PPP2R2B (Serine/threonine-protein phosphatase 2A 55 kDa regulatory subunit B beta isoform) in Homo sapiens

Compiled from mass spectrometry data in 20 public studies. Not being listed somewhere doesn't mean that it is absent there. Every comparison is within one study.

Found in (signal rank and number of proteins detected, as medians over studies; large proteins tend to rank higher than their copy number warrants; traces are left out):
- CA1 region of hippocampus [#590 of 5300 (1 study)]
- SEM cells [#1600 of 8100 (1 study)]
- HaCaT cells (Homo sapiens with Human alphaherpesvirus 1) [#1800 of 5800 (1 study)]
- heart left ventricle [#1300 of 2500 (1 study)]
- ACH-3P cells [#1500 of 2600 (1 study)]
- KCNR cells [#2800 of 8700 (1 study)]
- MAST109 cells [#2800 of 8700 (1 study)]
- Mast97 cells [#3200 of 8700 (1 study)]
- temporal cortex [#3200 of 5300 (1 study)]
- brain [#3500 of 5500 (2 studies, 2900 to 4000)]
- hippocampus [#3400 of 5300 (1 study)]
- dentate gyrus [#3400 of 4900 (1 study)]
- white matter [#4300 of 6900 (1 study)]
- prefrontal cortex [#5200 of 8500 (1 study)]

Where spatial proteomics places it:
- endoplasmic reticulum (UniProt gives cytoplasm and cytoskeleton) [iNeurons]

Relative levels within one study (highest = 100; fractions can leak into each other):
- haematopoietic and lymphoid cancer cell lines 100, autonomic ganglia cancer cell lines 75, bone cancer cell lines 71, skin cancer cell lines 66, down to upper aerodigestive tract cancer cell lines 35

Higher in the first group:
- alpha variant SARS-CoV-2 (7 days) vs not infected, in human Calu-3 lung adenocarcinoma cells: 1.5-fold (n=3)
- 14 days of differentiation (PBS) vs undifferentiated, in human neural stem cells differentiated in culture for 14 days vs human neural stem cells in culture: quantified only in PBS (n=3)
- day 7 of neuronal induction vs undifferentiated iPSCs, in human iPSC-derived cells carrying doxycycline-inducible NGN2, cultured feeder-free: quantified only in Day 7 neurons (n=3)
- day 14 of neuronal induction vs undifferentiated iPSCs, in human iPSC-derived cells carrying doxycycline-inducible NGN2, cultured feeder-free: quantified only in Day 14 neurons (n=3)
- day 3 vs day 0 of neuronal induction, 3D culture, in human ReNcell neural stem cells differentiated into neurons: 5.1-fold (n=2)
- day 8 vs day 0 of neuronal induction, 3D culture, in human ReNcell neural stem cells differentiated into neurons: 6-fold (n=2)
- day 18 vs day 0 of neuronal induction, 3D culture, in human ReNcell neural stem cells differentiated into neurons: 8.1-fold (n=2)
- stage T1 grade 2-3 vs stage Ta grade 1 tumours, in urothelial bladder cancer tissue from patients: 7.1-fold (n=6)
- stage T2-T3 grade 3 vs stage Ta grade 1 tumours, in urothelial bladder cancer tissue from patients: 13-fold (n=6)

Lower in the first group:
- HSV-1 (MOI 0.1, 5 days) vs mock infection, in human iPSC-derived (KOLF2.1J) neurons differentiated for 21 days: quantified only in mock 5 d (n=3)
- HSV-1 (MOI 1, 5 days) vs mock infection, in human iPSC-derived (KOLF2.1J) neurons differentiated for 21 days: quantified only in mock 5 d (n=3)